**Protein content of human H441 lung adenocarcinoma cells with and without TET1 knockout [1-252 of 3031]**

NCI-H441 is a human lung adenocarcinoma cell line of epithelial origin. TET1 is a dioxygenase that oxidizes 5-methylcytosine in DNA, the first step in active DNA demethylation. The study reports that TET1 acts as a tumor suppressor in lung adenocarcinoma, contrary to earlier reports of it acting as a proto-oncogene in lung cancer. This page pools TET1 knockout cells and their controls to describe what the whole-cell protein extract contains.

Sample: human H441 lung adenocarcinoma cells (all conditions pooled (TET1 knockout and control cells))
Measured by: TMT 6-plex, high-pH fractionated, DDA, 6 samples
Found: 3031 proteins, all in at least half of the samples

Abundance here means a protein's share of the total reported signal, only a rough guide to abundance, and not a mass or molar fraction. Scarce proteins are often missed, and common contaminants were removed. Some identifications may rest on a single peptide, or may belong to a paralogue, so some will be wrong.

| gene name | description | amount (%) |
| --- | --- | --- |
| KRT8 | Keratin, type II cytoskeletal 8 | 4.2 |
| H2BC13 | Histone H2B type 1-L | 3.7 |
| H2AC18 | Histone H2A type 2-A | 3.6 |
| KRT18 | Keratin, type I cytoskeletal 18 | 3.1 |
| KRT7 | Keratin, type II cytoskeletal 7 | 2.2 |
| H2BC12 | Histone H2B type 1-K | 2.2 |
| KRT19 | Keratin, type I cytoskeletal 19 | 2.1 |
| H3C1 | Histone H3.1 | 1.7 |
| ACTB | Actin, cytoplasmic 1 | 1.5 |
| H4C1 | Histone H4 | 1.5 |
| NPM1 | Nucleophosmin | 1.5 |
| GAPDH | Glyceraldehyde-3-phosphate dehydrogenase | 1.2 |
| HMGA1 | High mobility group protein HMG-I/HMG-Y | 1.1 |
| ANXA2 | Annexin A2 | 1 |
| HMGN2 | Non-histone chromosomal protein HMG-17 | 0.98 |
| LMNA | Prelamin-A/C | 0.97 |
| S100A6 | Protein S100-A6 | 0.92 |
| HNRNPC | Heterogeneous nuclear ribonucleoproteins C1/C2 | 0.89 |
| ENO1 | Alpha-enolase | 0.78 |
| HSPD1 | 60 kDa heat shock protein, mitochondrial | 0.75 |
| HNRNPA2B1 | Heterogeneous nuclear ribonucleoproteins A2/B1 | 0.69 |
| HSPA5 | Endoplasmic reticulum chaperone BiP | 0.6 |
| MYH9 | Myosin-9 | 0.56 |
| SLC25A5 | ADP/ATP translocase 2 | 0.52 |
| HSPE1 | 10 kDa heat shock protein, mitochondrial | 0.46 |
| NCL | Nucleolin | 0.46 |
| RAB8A | Ras-related protein Rab-8A | 0.46 |
| CALR | Calreticulin | 0.45 |
| EEF1A1 | Elongation factor 1-alpha 1 | 0.44 |
| ALDOA | Fructose-bisphosphate aldolase A | 0.42 |
| TCOF1 | Treacle protein | 0.42 |
| PLEC | Plectin | 0.42 |
| AIFM1 | Apoptosis-inducing factor 1, mitochondrial | 0.4 |
| HNRNPU | Heterogeneous nuclear ribonucleoprotein U | 0.39 |
| RBMX | RNA-binding motif protein, X chromosome | 0.39 |
| LMNB1 | Lamin-B1 | 0.39 |
| HSPA8 | Heat shock cognate 71 kDa protein | 0.39 |
| NONO | Non-POU domain-containing octamer-binding protein | 0.36 |
| GOLIM4 | Golgi integral membrane protein 4 | 0.36 |
| AHNAK | Neuroblast differentiation-associated protein AHNAK | 0.35 |
| YWHAZ | 14-3-3 protein zeta/delta | 0.35 |
| HSPA9 | Stress-70 protein, mitochondrial | 0.33 |
| MDH2 | Malate dehydrogenase, mitochondrial | 0.31 |
| HNRNPA1 | Heterogeneous nuclear ribonucleoprotein A1 | 0.3 |
| CALM1 | Calmodulin-1 | 0.3 |
| PGK1 | Phosphoglycerate kinase 1 | 0.29 |
| P4HB | Protein disulfide-isomerase | 0.29 |
| DBN1 | Drebrin | 0.27 |
| EZR | Ezrin | 0.26 |
| TUBA4A | Tubulin alpha-4A chain | 0.26 |
| LDHA | L-lactate dehydrogenase A chain | 0.26 |
| CANX | Calnexin | 0.26 |
| ATP5F1A | ATP synthase F(1) complex subunit alpha, mitochondrial | 0.25 |
| TMSB4X | Thymosin beta-4 | 0.25 |
| HNRNPK | Heterogeneous nuclear ribonucleoprotein K | 0.25 |
| TUBB | Tubulin beta chain | 0.24 |
| ATP5MC3 | ATP synthase F(0) complex subunit C3, mitochondrial | 0.24 |
| RAB1A | Ras-related protein Rab-1A | 0.23 |
| LGALS1 | Galectin-1 | 0.23 |
| PKM | Pyruvate kinase PKM | 0.23 |
| LGALS3 | Galectin-3 | 0.23 |
| TAF15 | TATA-binding protein-associated factor 2N | 0.23 |
| PDIA4 | Protein disulfide-isomerase A4 | 0.22 |
| HSP90B1 | Endoplasmin | 0.22 |
| GLUD1 | Glutamate dehydrogenase 1, mitochondrial | 0.22 |
| ANXA1 | Annexin A1 | 0.22 |
| H2AZ1 | Histone H2A.Z | 0.21 |
| NUP210 | Nuclear pore membrane glycoprotein 210 | 0.21 |
| NUMA1 | Nuclear mitotic apparatus protein 1 | 0.2 |
| H2AX | Histone H2AX | 0.2 |
| MSN | Moesin | 0.2 |
| HSP90AB1 | Heat shock protein HSP 90-beta | 0.2 |
| BCAP31 | B-cell receptor-associated protein 31 | 0.2 |
| CPNE3 | Copine-3 | 0.2 |
| RPL12 | Large ribosomal subunit protein uL11 | 0.19 |
| KBTBD3 | Kelch repeat and BTB domain-containing protein 3 | 0.19 |
| RAB11B | Ras-related protein Rab-11B | 0.19 |
| HSPA1A | Heat shock 70 kDa protein 1A | 0.18 |
| SPTBN1 | Spectrin beta chain, non-erythrocytic 1 | 0.18 |
| ATP5F1B | ATP synthase F(1) complex subunit beta, mitochondrial | 0.17 |
| ACTN4 | Alpha-actinin-4 | 0.17 |
| XRCC6 | X-ray repair cross-complementing protein 6 | 0.17 |
| TKT | Transketolase | 0.17 |
| PTBP1 | Polypyrimidine tract-binding protein 1 | 0.17 |
| PSAP | Prosaposin | 0.17 |
| AARS1 | Alanine--tRNA ligase, cytoplasmic | 0.17 |
| GANAB | Neutral alpha-glucosidase AB | 0.17 |
| CTNND1 | Catenin delta-1 | 0.17 |
| RAB1B | Ras-related protein Rab-1B | 0.16 |
| ASPH | Aspartyl/asparaginyl beta-hydroxylase | 0.16 |
| CAP1 | Adenylyl cyclase-associated protein 1 | 0.16 |
| CD9 | CD9 antigen | 0.16 |
| HNRNPR | Heterogeneous nuclear ribonucleoprotein R | 0.16 |
| KHSRP | Far upstream element-binding protein 2 | 0.16 |
| CKAP4 | Cytoskeleton-associated protein 4 | 0.16 |
| PPIA | Peptidyl-prolyl cis-trans isomerase A | 0.16 |
| FLOT1 | Flotillin-1 | 0.16 |
| GGT1 | Glutathione hydrolase 1 proenzyme | 0.16 |
| H1-4 | Histone H1.4 | 0.15 |
| RPL11 | Large ribosomal subunit protein uL5 | 0.15 |
| SFPQ | Splicing factor, proline- and glutamine-rich | 0.15 |
| RAB7A | Ras-related protein Rab-7a | 0.15 |
| HNRNPL | Heterogeneous nuclear ribonucleoprotein L | 0.15 |
| TPI1 | Triosephosphate isomerase | 0.14 |
| PRDX1 | Peroxiredoxin-1 | 0.14 |
| CLTC | Clathrin heavy chain 1 | 0.14 |
| TMED10 | Transmembrane emp24 domain-containing protein 10 | 0.14 |
| HSP90AA1 | Heat shock protein HSP 90-alpha | 0.14 |
| RPL6 | Large ribosomal subunit protein eL6 | 0.14 |
| S100P | Protein S100-P | 0.14 |
| TUFM | Elongation factor Tu, mitochondrial | 0.13 |
| ATP2A2 | Sarcoplasmic/endoplasmic reticulum calcium ATPase 2 | 0.13 |
| FUS | RNA-binding protein FUS | 0.13 |
| PHB1 | Prohibitin 1 | 0.13 |
| PHB2 | Prohibitin-2 | 0.13 |
| EEF1G | Elongation factor 1-gamma | 0.13 |
| SERPINH1 | Serpin H1 | 0.13 |
| PDIA3 | Protein disulfide-isomerase A3 | 0.13 |
| TUBA1C | Tubulin alpha-1C chain | 0.13 |
| SNRPA | U1 small nuclear ribonucleoprotein A | 0.13 |
| NME2 | Nucleoside diphosphate kinase B | 0.13 |
| CFL1 | Cofilin-1 | 0.13 |
| DDX17 | Probable ATP-dependent RNA helicase DDX17 | 0.13 |
| CTNNA1 | Catenin alpha-1 | 0.13 |
| VCP | Transitional endoplasmic reticulum ATPase | 0.13 |
| ILF3 | Interleukin enhancer-binding factor 3 | 0.13 |
| DLD | Dihydrolipoyl dehydrogenase, mitochondrial | 0.12 |
| RPS27A | Ubiquitin-ribosomal protein eS31 fusion protein | 0.12 |
| SNRPB | Small nuclear ribonucleoprotein-associated proteins B and B' | 0.12 |
| HNRNPAB | Heterogeneous nuclear ribonucleoprotein A/B | 0.12 |
| FBRSL1 | Fibrosin-1-like protein | 0.12 |
| SLC3A2 | Amino acid transporter heavy chain SLC3A2 | 0.12 |
| DDX39B | Spliceosome RNA helicase DDX39B | 0.12 |
| RPS3A | Small ribosomal subunit protein eS1 | 0.12 |
| HNRNPD | Heterogeneous nuclear ribonucleoprotein D0 | 0.12 |
| NSDHL | Sterol-4-alpha-carboxylate 3-dehydrogenase, decarboxylating | 0.12 |
| SF3B3 | Splicing factor 3B subunit 3 | 0.12 |
| RPN1 | Dolichyl-diphosphooligosaccharide--protein glycosyltransferase subunit 1 | 0.12 |
| ARL6IP5 | PRA1 family protein 3 | 0.12 |
| RALY | RNA-binding protein Raly | 0.12 |
| S100A11 | Protein S100-A11 | 0.11 |
| PRKDC | DNA-dependent protein kinase catalytic subunit | 0.11 |
| PPIB | Peptidyl-prolyl cis-trans isomerase B | 0.11 |
| DSP | Desmoplakin | 0.11 |
| HNRNPM | Heterogeneous nuclear ribonucleoprotein M | 0.11 |
| PCBP1 | Poly(rC)-binding protein 1 | 0.11 |
| CYB5A | Cytochrome b5 | 0.11 |
| EIF4G2 | Eukaryotic translation initiation factor 4 gamma 2 | 0.11 |
| RPLP0 | Large ribosomal subunit protein uL10 | 0.11 |
| XRCC5 | X-ray repair cross-complementing protein 5 | 0.11 |
| RAN | GTP-binding nuclear protein Ran | 0.11 |
| HNRNPH3 | Heterogeneous nuclear ribonucleoprotein H3 | 0.11 |
| SRSF1 | Serine/arginine-rich splicing factor 1 | 0.11 |
| BSG | Basigin | 0.11 |
| VDAC2 | Non-selective voltage-gated ion channel VDAC2 | 0.1 |
| CAV1 | Caveolin-1 | 0.1 |
| RPL3 | Large ribosomal subunit protein uL3 | 0.1 |
| VAPA | Vesicle-associated membrane protein-associated protein A | 0.1 |
| GNB1 | Guanine nucleotide-binding protein G(I)/G(S)/G(T) subunit beta-1 | 0.1 |
| TPM4 | Tropomyosin alpha-4 chain | 0.1 |
| ERH | Enhancer of rudimentary homolog | 0.1 |
| PRDX3 | Thioredoxin-dependent peroxide reductase, mitochondrial | 0.1 |
| PFN1 | Profilin-1 | 0.1 |
| FUBP1 | Far upstream element-binding protein 1 | 0.1 |
| RPS3 | Small ribosomal subunit protein uS3 | 0.1 |
| CLTA | Clathrin light chain A | 0.1 |
| ATP1A1 | Sodium/potassium-transporting ATPase subunit alpha-1 | 0.1 |
| FLNA | Filamin-A | 0.1 |
| SCARB2 | Lysosome membrane protein 2 | 0.1 |
| RRBP1 | Ribosome-binding protein 1 | 0.099 |
| MARCKS | Myristoylated alanine-rich C-kinase substrate | 0.098 |
| CS | Citrate synthase, mitochondrial | 0.096 |
| HNRNPDL | Heterogeneous nuclear ribonucleoprotein D-like | 0.095 |
| ECHS1 | Enoyl-CoA hydratase, mitochondrial | 0.095 |
| SRSF6 | Serine/arginine-rich splicing factor 6 | 0.095 |
| SLC25A3 | Solute carrier family 25 member 3 | 0.094 |
| RTN4 | Reticulon-4 | 0.094 |
| LDHB | L-lactate dehydrogenase B chain | 0.093 |
| PYCR1 | Pyrroline-5-carboxylate reductase 1, mitochondrial | 0.093 |
| HMGN1 | Non-histone chromosomal protein HMG-14 | 0.093 |
| SNRPGP15 | Putative small nuclear ribonucleoprotein G-like protein 15 | 0.092 |
| HSPB1 | Heat shock protein beta-1 | 0.091 |
| NOLC1 | Nucleolar and coiled-body phosphoprotein 1 | 0.091 |
| SUPT16H | FACT complex subunit SPT16 | 0.091 |
| RAP1B | Ras-related protein Rap-1b | 0.091 |
| SLC16A3 | Monocarboxylate transporter 4 | 0.091 |
| RPS4X | Small ribosomal subunit protein eS4, X isoform | 0.089 |
| KHDRBS1 | KH domain-containing, RNA-binding, signal transduction-associated protein 1 | 0.088 |
| YWHAB | 14-3-3 protein beta/alpha | 0.088 |
| OAT | Ornithine aminotransferase, mitochondrial | 0.088 |
| TMED7 | Transmembrane emp24 domain-containing protein 7 | 0.086 |
| TRA2B | Transformer-2 protein homolog beta | 0.086 |
| FAM3C | Protein FAM3C | 0.086 |
| TMEM109 | Voltage-gated monoatomic cation channel TMEM109 | 0.086 |
| PPL | Periplakin | 0.086 |
| LGALS3BP | Galectin-3-binding protein | 0.083 |
| CLTB | Clathrin light chain B | 0.083 |
| JUP | Junction plakoglobin | 0.083 |
| LMNB2 | Lamin-B2 | 0.082 |
| SLC2A1 | Solute carrier family 2, facilitated glucose transporter member 1 | 0.082 |
| LRRC59 | Leucine-rich repeat-containing protein 59 | 0.081 |
| HMGB2 | High mobility group protein B2 | 0.081 |
| DDX5 | Probable ATP-dependent RNA helicase DDX5 | 0.081 |
| VDAC3 | Non-selective voltage-gated ion channel VDAC3 | 0.081 |
| HNRNPH1 | Heterogeneous nuclear ribonucleoprotein H | 0.081 |
| RAB10 | Ras-related protein Rab-10 | 0.08 |
| DDOST | Dolichyl-diphosphooligosaccharide--protein glycosyltransferase 48 kDa subunit | 0.08 |
| BASP1 | Brain acid soluble protein 1 | 0.08 |
| TECR | Very-long-chain enoyl-CoA reductase | 0.08 |
| DHX9 | ATP-dependent RNA helicase A | 0.08 |
| UBXN4 | UBX domain-containing protein 4 | 0.08 |
| ESYT2 | Extended synaptotagmin-2 | 0.079 |
| LPCAT1 | Lysophosphatidylcholine acyltransferase 1 | 0.079 |
| PRPF19 | Pre-mRNA-processing factor 19 | 0.079 |
| MACROH2A1 | Core histone macro-H2A.1 | 0.079 |
| LMAN1 | Protein ERGIC-53 | 0.078 |
| FAU | Ubiquitin-like FUBI-ribosomal protein eS30 fusion protein | 0.077 |
| SSRP1 | FACT complex subunit SSRP1 | 0.077 |
| ANP32A | Acidic leucine-rich nuclear phosphoprotein 32 family member A | 0.076 |
| CTNNB1 | Catenin beta-1 | 0.075 |
| CHMP4B | Charged multivesicular body protein 4b | 0.074 |
| PARP1 | Poly [ADP-ribose] polymerase 1 | 0.074 |
| GALNT7 | N-acetylgalactosaminyltransferase 7 | 0.074 |
| AK2 | Adenylate kinase 2, mitochondrial | 0.074 |
| TFRC | Transferrin receptor protein 1 | 0.074 |
| SNRPD2 | Small nuclear ribonucleoprotein Sm D2 | 0.074 |
| LRPPRC | Leucine-rich PPR motif-containing protein, mitochondrial | 0.073 |
| RPLP2 | Large ribosomal subunit protein P2 | 0.073 |
| SHMT2 | Serine hydroxymethyltransferase, mitochondrial | 0.073 |
| S100A10 | Protein S100-A10 | 0.073 |
| ZRANB2 | Zinc finger Ran-binding domain-containing protein 2 | 0.073 |
| DLST | Dihydrolipoyllysine-residue succinyltransferase component of 2-oxoglutarate dehydrogenase complex, mitochondrial | 0.073 |
| VDAC1 | Non-selective voltage-gated ion channel VDAC1 | 0.072 |
| SF3B2 | Splicing factor 3B subunit 2 | 0.072 |
| YWHAE | 14-3-3 protein epsilon | 0.072 |
| NOP56 | Nucleolar protein 56 | 0.071 |
| MYOF | Myoferlin | 0.071 |
| RPS11 | Small ribosomal subunit protein uS17 | 0.071 |
| LMO7 | LIM domain only protein 7 | 0.071 |
| SQOR | Sulfide:quinone oxidoreductase, mitochondrial | 0.071 |
| BAIAP2L1 | BAR/IMD domain-containing adapter protein 2-like 1 | 0.07 |
| TPM3 | Tropomyosin alpha-3 chain | 0.07 |
| HNRNPA3 | Heterogeneous nuclear ribonucleoprotein A3 | 0.07 |
| COPA | Coatomer subunit alpha | 0.07 |
| CDC42 | Cell division control protein 42 homolog | 0.07 |
| GOT2 | Aspartate aminotransferase, mitochondrial | 0.07 |
| RPL23A | Large ribosomal subunit protein uL23 | 0.07 |
| S100A14 | Protein S100-A14 | 0.069 |
| SSBP1 | Single-stranded DNA-binding protein, mitochondrial | 0.069 |
| MRPL12 | Large ribosomal subunit protein bL12m | 0.069 |
| CALU | Calumenin | 0.069 |
| DHRS4 | Dehydrogenase/reductase SDR family member 4 | 0.069 |

Keratins 8, 18, 7 and 19 rank at the top, the simple-epithelium keratin set expected of an adenocarcinoma line. Core histones, nucleophosmin and HMGA1 are also very prominent, reflecting a chromatin-rich extract, alongside glycolytic enzymes and chaperones.